**PUM3 Pumilio homolog 3 in Homo sapiens (entries 1 to 251 of 754)**

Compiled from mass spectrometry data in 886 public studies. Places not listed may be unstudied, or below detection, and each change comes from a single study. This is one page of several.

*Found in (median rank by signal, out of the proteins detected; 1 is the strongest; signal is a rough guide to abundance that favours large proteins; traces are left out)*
- colon cancer cells — rank 180 of 6100 (1 study)
- osteosarcoma cells — rank 280 of 7100 (1 study)
- giant cell tumor of bone cells — rank 300 of 7000 (1 study)
- cancer cell lines — rank 400 of 6900 (2 studies, 370 to 430)
- LM2 cells — rank 420 of 7400 (1 study)
- MEL202 R625G-DEG cells — rank 480 of 7900 (1 study)
- HaCaT cells (Homo sapiens with Human alphaherpesvirus 1) — rank 420 of 5800 (1 study)
- 1BR3-hTERT cells — rank 530 of 7400 (1 study)
- TIG-3 cells — rank 540 of 6700 (1 study)
- HEL92.1.7 cells — rank 540 of 5800 (1 study)
- A549 cells (Homo sapiens with Human adenovirus C serotype 5) — rank 530 of 5600 (1 study)
- THP-1 macrophages (Homo sapiens with Vaccinia virus) — rank 620 of 7200 (1 study)
- K029A cells — rank 610 of 6600 (1 study)
- N/TERT-1 keratinocytes — rank 630 of 6900 (1 study)
- SNU-C5 cells (Homo sapiens with Escherichia coli) — rank 750 of 9100 (1 study)
- D283 Med cells — rank 780 of 9600 (1 study)
- 1321N1 cells — rank 840 of 11000 (1 study)
- fibroblasts (Homo sapiens with Human betaherpesvirus 5) — rank 690 of 6900 (1 study)
- stem cell-derived cerebral organoids — rank 630 of 5600 (1 study)
- MDA-MB-231-LM2 cells — rank 640 of 5600 (1 study)
- KYSE-270 cells — rank 780 of 8300 (1 study)
- NALM-6 cells — rank 780 of 8100 (1 study)
- UT-7 cells — rank 660 of 5900 (1 study)
- SNU-C5 cells — rank 780 of 8000 (1 study)
- LS180 cells — rank 970 of 11000 (1 study)
- A549 cells (Homo sapiens with Simian adenovirus Y25 with Severe acute respiratory syndrome coronavirus 2) — rank 760 of 6400 (1 study)
- T2 cells — rank 650 of 4700 (1 study)
- T-ALL cells — rank 820 of 7500 (1 study)
- prostate tumor orthograft (Homo sapiens with Mus musculus) — rank 520 of 3000 (1 study)
- NIH:OVCAR-3 cells — rank 690 of 4900 (1 study)
- SK-N-BE(2) cells — rank 730 of 5600 (1 study)
- NCI-H1568 cells — rank 860 of 7200 (1 study)
- PSN1 cells — rank 960 of 8900 (1 study)
- HL-60 cells — rank 770 of 5500 (4 studies, 490 to 960)
- SK-N-BE(2) cells (Homo sapiens with Human alphaherpesvirus 3) — rank 780 of 5600 (1 study)
- LS1034 cells — rank 920 of 7900 (1 study)
- proximal tubular epithelial cells — rank 850 of 6400 (1 study)
- NCI-H929 cells — rank 990 of 8500 (1 study)
- osteoblasts — rank 910 of 7100 (1 study)
- mesangial cells — rank 910 of 6800 (1 study)
- OV231 cells — rank 940 of 7200 (1 study)
- urothelial cells — rank 960 of 7500 (1 study)
- PLB-985 cells — rank 860 of 5900 (1 study)
- 293T cells (Homo sapiens with Severe acute respiratory syndrome coronavirus 2) — rank 980 of 7600 (1 study)
- cervical squamous cell carcinoma cells — rank 900 of 6300 (1 study)
- Ewing sarcoma xenograft tumors (Homo sapiens with Mus musculus) — rank 850 of 5600 (1 study)
- embryoid bodies — rank 990 of 7200 (1 study)
- SF188 cells — rank 620 of 2800 (1 study)
- HEK293T cells (Homo sapiens with Severe acute respiratory syndrome coronavirus 2) — rank 860 of 5200 (1 study)
- BT-20 cells — rank 1100 of 8100 (1 study)
- urothelial cells (Homo sapiens with BK polyomavirus) — rank 1100 of 7500 (1 study)
- KM12L4a cells — rank 920 of 5600 (1 study)
- iPS cells — rank 770 of 3800 (4 studies, 660 to 2000)
- GP2d cells — rank 1000 of 6200 (1 study)
- KG-1 cells — rank 990 of 6000 (1 study)
- SEM cells — rank 1200 of 8100 (1 study)
- ARPE-19 cells — rank 1200 of 8300 (1 study)
- HEL cells — rank 960 of 5500 (1 study)
- OMM2.3 cells — rank 750 of 3300 (1 study)
- low-grade serous ovarian cancer cells — rank 760 of 3400 (1 study)
- RC-K8 cells — rank 1200 of 7800 (1 study)
- valve interstitial cells — rank 1200 of 7600 (1 study)
- gastric cancer cell lines — rank 1200 of 7500 (1 study)
- SU.86.86 cells — rank 1200 of 7900 (1 study)
- SW1990 cells — rank 1100 of 7000 (1 study)
- renal proximal tubular epithelial cells (Homo sapiens with BK polyomavirus) — rank 1200 of 7500 (1 study)
- renal proximal tubular epithelial cells — rank 1200 of 7500 (1 study)
- OVCAR-3 cells — rank 1300 of 8700 (2 studies, 890 to 1600)
- iPSC-derived cardiac cells — rank 1100 of 6800 (1 study)
- luminal progenitor cells — rank 1000 of 5800 (1 study)
- 293T cells — rank 1000 of 5400 (2 studies, 970 to 1100)
- LUHMES cells — rank 950 of 4700 (2 studies, 880 to 1000)
- OCI-Ly1 cells — rank 1200 of 7900 (1 study)
- BLM cells — rank 1200 of 7700 (1 study)
- A549-hACE2 cells (Homo sapiens with Severe acute respiratory syndrome coronavirus 2) — rank 1200 of 6700 (1 study)
- SKM-1 cells — rank 1100 of 6000 (1 study)
- KCNR cells — rank 1300 of 8700 (1 study)
- KM12 cells — rank 1100 of 5500 (2 studies, 1000 to 1100)
- SD-1 cells — rank 1100 of 5700 (1 study)
- ES-2 cells — rank 1000 of 4800 (1 study)
- JJN-3 cells — rank 1300 of 8400 (1 study)
- CHP-212 cells — rank 640 of 1900 (1 study)
- A375 cells — rank 1100 of 5900 (14 studies, middle half 890 to 1400)
- foreskin fibroblasts — rank 1300 of 7200 (1 study)
- MM6 cells — rank 1200 of 5900 (1 study)
- RKO cells — rank 1100 of 5200 (9 studies, middle half 960 to 1700)
- iPSC-derived neuronal cells — rank 1300 of 7600 (1 study)
- MelJuSo cells — rank 1100 of 5000 (2 studies, 580 to 1600)
- SUM159PT cells — rank 1100 of 5600 (5 studies, 1100 to 1900)
- Panc 10.05 cells — rank 1100 of 5500 (1 study)
- HT-29 cells — rank 1300 of 7100 (6 studies, 630 to 2800)
- TEX cells — rank 1300 of 6800 (1 study)
- cultured cancer cells — rank 1400 of 8300 (1 study)
- HPAC cells — rank 1200 of 6100 (1 study)
- HFFF-TERT fibroblasts (Homo sapiens with human cytomegalovirus) — rank 1200 of 5800 (1 study)
- iPSC-derived endothelial cells — rank 1300 of 6700 (1 study)
- trophectoderm-like cells — rank 1500 of 8600 (1 study)
- kidney tubular epithelial cells — rank 1500 of 9200 (1 study)
- Huh7 cells (Homo sapiens with Severe acute respiratory syndrome coronavirus 2) — rank 1200 of 5900 (2 studies, 780 to 1600)
- NB4 cells — rank 1100 of 4900 (2 studies, 920 to 1300)
- epithelial cells — rank 840 of 2900 (1 study)
- A549-hACE2 cells — rank 1300 of 6700 (1 study)
- SK-MEL-28 cells — rank 1300 of 7000 (2 studies, 1300 to 1400)
- prostate cancer cells — rank 1500 of 8400 (2 studies, 1000 to 1900)
- MCF7 and T47D cells — rank 1400 of 7400 (1 study)
- embryonic stem cells — rank 1400 of 7100 (6 studies, 860 to 3100)
- A673 cells — rank 1200 of 5900 (2 studies, 710 to 1800)
- OCI-AML5 cells — rank 1200 of 5900 (1 study)
- ME-1 cells — rank 1200 of 5800 (1 study)
- Caco-2 cells — rank 1300 of 6800 (3 studies, 1000 to 3900)
- RS4;11 cells — rank 1300 of 5800 (1 study)
- HCT116 cells — rank 1200 of 5600 (30 studies, middle half 1100 to 1500)
- HFFF-TERT fibroblasts (Homo sapiens with Human betaherpesvirus 5) — rank 1400 of 7000 (2 studies, 1100 to 1600)
- A549 cells — rank 1300 of 6400 (25 studies, middle half 960 to 2000)
- MRC-5 cells (Homo sapiens with Simian adenovirus Y25 with Severe acute respiratory syndrome coronavirus 2) — rank 1300 of 5900 (1 study)
- Ewing sarcoma cells — rank 1400 of 7300 (1 study)
- SK-MEL-147 cells — rank 1500 of 8000 (1 study)
- Calu-3 cells (Homo sapiens with Severe acute respiratory syndrome coronavirus 2) — rank 1400 of 7400 (4 studies, 570 to 2800)
- HAP1 cells — rank 1400 of 7000 (12 studies, middle half 620 to 1900)
- KG-1a cells — rank 1300 of 6000 (1 study)
- HaCaT cells — rank 1300 of 5800 (5 studies, 400 to 3100)
- naive pluripotent stem cells — rank 1100 of 4300 (1 study)
- NT2-D1 cells — rank 1200 of 4800 (1 study)
- HMy2.C1R cells — rank 1500 of 7700 (1 study)
- SIG-M5 cells — rank 1300 of 5800 (1 study)
- ML-2 cells — rank 1300 of 5800 (1 study)
- SK-MEL-2 cells — rank 1400 of 6600 (1 study)
- metastatic pancreatic ductal adenocarcinoma tumor — rank 1500 of 7000 (1 study)
- Huh7 cells (Homo sapiens with MERS coronavirus) — rank 1500 of 6900 (1 study)
- induced pluripotent stem cells — rank 1500 of 7300 (18 studies, middle half 1000 to 1700)
- CHME3 cells — rank 1100 of 3800 (1 study)
- H4 cells — rank 1300 of 5100 (1 study)
- ACH-3P cells — rank 910 of 2600 (1 study)
- MEG-01 cells — rank 1500 of 7300 (2 studies, 1200 to 1900)
- KMS-34 cells — rank 1200 of 4700 (1 study)
- OV81.2 cells — rank 1500 of 7200 (1 study)
- Merkel cell carcinoma xenograft tumor (Homo sapiens with Mus musculus) — rank 1900 of 11000 (1 study)
- iPSC-derived cardioids — rank 1200 of 4600 (1 study)
- HFFF2 cells (Homo sapiens with Human betaherpesvirus 5) — rank 1500 of 6800 (1 study)
- NCI-H660 cells — rank 1800 of 9500 (1 study)
- MD55A3 cells — rank 1600 of 7700 (1 study)
- OE33 cells — rank 1200 of 4600 (2 studies, 1100 to 1300)
- bone marrow mesenchymal stem cells — rank 1400 of 5500 (2 studies, 560 to 2200)
- OCI-AML2 cells — rank 1300 of 5200 (2 studies, 1300 to 1400)
- BT-549 cells — rank 1400 of 5900 (4 studies, 1200 to 2300)
- SNU-423 cells — rank 1500 of 6600 (1 study)
- OCI cells — rank 990 of 2900 (1 study)
- MIA PaCa-2 cells — rank 1400 of 6100 (9 studies, middle half 1300 to 1700)
- Mono-Mac-6 cells — rank 1400 of 6000 (1 study)
- neuroblastoma cells — rank 1200 of 3800 (1 study)
- Hs 578T cells — rank 1400 of 5600 (2 studies, 960 to 1800)
- tumor pericytes — rank 1400 of 5600 (1 study)
- IGROV1 cells — rank 1400 of 5200 (1 study)
- HEK293 cells — rank 1500 of 6400 (39 studies, middle half 1300 to 2000)
- Mast97 cells — rank 1800 of 8700 (1 study)
- HMC3 cells — rank 1700 of 8100 (2 studies, 1200 to 2200)
- Patu-T cells — rank 1000 of 2800 (1 study)
- OKF6/TERT1 cells — rank 1200 of 4100 (1 study)
- PEO1 cells — rank 1500 of 6300 (1 study)
- A431 cells — rank 1700 of 7900 (3 studies, 1400 to 2700)
- CHLA-266 cells — rank 1000 of 2700 (1 study)
- colorectal tumor — rank 1500 of 6100 (3 studies, 760 to 3500)
- Calu-3 cells — rank 1700 of 7400 (2 studies, 630 to 2700)
- MDA-MB-231 cells — rank 1300 of 4700 (31 studies, middle half 1100 to 1700)
- hTERT RPE-1 cells — rank 1600 of 7100 (3 studies, 1400 to 2600)
- HUVEC — rank 1600 of 6500 (5 studies, 940 to 3400)
- U-87 MG cells — rank 1700 of 7400 (3 studies, 1600 to 1800)
- MAST109 cells — rank 1800 of 8700 (1 study)
- SW620 cells — rank 1600 of 6700 (4 studies, 1000 to 2100)
- UPMM3 cells — rank 1100 of 3200 (1 study)
- MOLM-13 cells — rank 1500 of 5800 (3 studies, 690 to 2400)
- SET-2 cells — rank 1500 of 5900 (1 study)
- EOL-1 cells — rank 1500 of 5900 (1 study)
- COR-L24 cells — rank 1800 of 8500 (1 study)
- Caco-2 cells (Homo sapiens with Severe acute respiratory syndrome coronavirus 2) — rank 1400 of 5100 (4 studies, 990 to 2300)
- T-REx-293 cells — rank 1700 of 7100 (2 studies, 1600 to 1800)
- Flp-In T-REx 293 cells — rank 1800 of 8300 (1 study)
- LS174T cells — rank 1400 of 4700 (2 studies, 1100 to 1700)
- HSC-6 cells — rank 1100 of 3200 (1 study)
- colorectal cancer organoids — rank 1600 of 6300 (2 studies, 520 to 2700)
- HFFF2 cells — rank 1700 of 6700 (1 study)
- Jurkat cells — rank 1600 of 6300 (16 studies, middle half 1300 to 2000)
- HFFF-TERT fibroblasts (Homo sapiens with Vaccinia virus) — rank 1700 of 6900 (2 studies)
- OCI-AML3 cells — rank 1300 of 4300 (3 studies, 1100 to 1500)
- A549 cells (Homo sapiens with Influenza A virus) — rank 1700 of 7100 (4 studies, 860 to 2100)
- pancreatic cancer cells — rank 1600 of 6300 (3 studies, 880 to 2900)
- Huh7 xenograft tumor (Homo sapiens with Mus musculus) — rank 1400 of 4400 (1 study)
- fibroblasts (Homo sapiens with human cytomegalovirus) — rank 1700 of 6600 (1 study)
- LP-1 cells — rank 1900 of 8100 (1 study)
- glioblastoma cells — rank 1800 of 7200 (3 studies, 720 to 4600)
- glioma stem cells — rank 1700 of 7000 (3 studies, 1500 to 2200)
- urothelial tumoroids — rank 1300 of 3800 (1 study)
- MRC-5 cells — rank 1400 of 4700 (2 studies, 1300 to 1600)
- N/TERT keratinocytes — rank 1400 of 4700 (1 study)
- HT-1080 cells — rank 1500 of 5000 (5 studies, 1000 to 1900)
- U937 cells — rank 1500 of 5400 (6 studies, 1200 to 3300)
- acute myeloid leukemia cells — rank 1400 of 4300 (1 study)
- VM-Cub-1 cells — rank 1000 of 2400 (1 study)
- lymphoma cell lines — rank 2000 of 9100 (1 study)
- H460 cells — rank 1400 of 4800 (2 studies, 1200 to 1700)
- low-grade serous ovarian carcinoma cell lines — rank 1600 of 5500 (1 study)
- HFFF-TERT fibroblasts — rank 1800 of 6900 (2 studies, 1700 to 1800)
- A549 cells (Homo sapiens with Severe acute respiratory syndrome coronavirus 2) — rank 1300 of 4100 (4 studies, 1000 to 1600)
- THP-1 cells — rank 1600 of 5500 (14 studies, middle half 1200 to 1800)
- SH-SY5Y cells — rank 1800 of 7500 (13 studies, middle half 1500 to 2400)
- NUGC cells — rank 1000 of 2200 (1 study)
- HepAD38 cells — rank 1400 of 4400 (1 study)
- A375R cells — rank 1600 of 5600 (1 study)
- Ishikawa cells — rank 1800 of 6800 (1 study)
- bladder cancer cell lines — rank 1500 of 4900 (1 study)
- NBL-S cells — rank 1300 of 3900 (1 study)
- lentoid bodies — rank 2000 of 8700 (1 study)
- MDA-MB-468 cells — rank 1600 of 5600 (5 studies, 960 to 2000)
- testis — rank 1600 of 5700 (1 study)
- EGI-1 cells — rank 1700 of 5800 (1 study)
- A549-ACE2 cells (Homo sapiens with Severe acute respiratory syndrome coronavirus 2) — rank 1600 of 5700 (3 studies, 850 to 1700)
- RPE1 cells — rank 1500 of 4600 (3 studies, 1200 to 2000)
- organotypic epidermis — rank 1800 of 6700 (1 study)
- Huh7 cells — rank 1900 of 7300 (10 studies, middle half 1500 to 2300)
- urothelial tumor cells — rank 1300 of 3700 (1 study)
- A549-ACE2 cells — rank 1700 of 5700 (3 studies, 920 to 1700)
- OPM-2 cells — rank 2000 of 8100 (1 study)
- ovarian clear cell carcinoma cells — rank 1700 of 6100 (1 study)
- HPNE cells — rank 1600 of 4900 (1 study)
- cancer-associated fibroblasts — rank 1800 of 6700 (2 studies, 720 to 2900)
- OVCAR-8 cells — rank 1800 of 6300 (2 studies, 1400 to 2100)
- BJ-5ta cells — rank 1800 of 6400 (1 study)
- 143B cells — rank 1500 of 4500 (1 study)
- cultured breast cell line — rank 1900 of 6900 (1 study)
- A2780 cells — rank 1900 of 7300 (3 studies, 1500 to 2100)
- KM12SM cells — rank 1800 of 6700 (1 study)
- RCC4 cells — rank 1800 of 6300 (1 study)
- Huh7 cells (Homo sapiens with SARS coronavirus) — rank 1800 of 6500 (1 study)
- A549-ACE2 cells (Homo sapiens with Severe acute respiratory syndrome-related coronavirus) — rank 1700 of 5700 (1 study)
- neural progenitor cells — rank 1900 of 7300 (3 studies, 1900 to 3300)
- peripheral blood leukemia cells — rank 1700 of 5600 (3 studies, 1600 to 1700)
- HBEC3-KT cells — rank 1500 of 4600 (1 study)
- BE(2)-C cells — rank 1700 of 5400 (2 studies, 1300 to 2100)
- HEK293T cells — rank 1700 of 5700 (30 studies, middle half 1100 to 2100)
- pluripotent stem cells — rank 1700 of 5600 (1 study)
- CuFi-5 cells — rank 1400 of 3700 (1 study)
- A-498 cells — rank 1700 of 5300 (2 studies, 1600 to 1800)
- JeKo-1 cells — rank 1700 of 5500 (1 study)
- DAOY cells — rank 1800 of 5900 (2 studies, 1700 to 1900)
- astrocytes (Homo sapiens with Human immunodeficiency virus 1 with Severe acute respiratory syndrome coronavirus 2) — rank 1700 of 5600 (1 study)
- peripheral blood AML blasts — rank 1700 of 5500 (1 study)
- patient-derived tumoroids — rank 1900 of 6600 (1 study)
- astrocytes — rank 1700 of 5600 (1 study)
- iPSC-derived myoblasts — rank 1800 of 5700 (1 study)
- Kasumi-1 cells — rank 1700 of 5200 (2 studies, 1500 to 1800)
- hepatic stellate cells — rank 1900 of 6400 (1 study)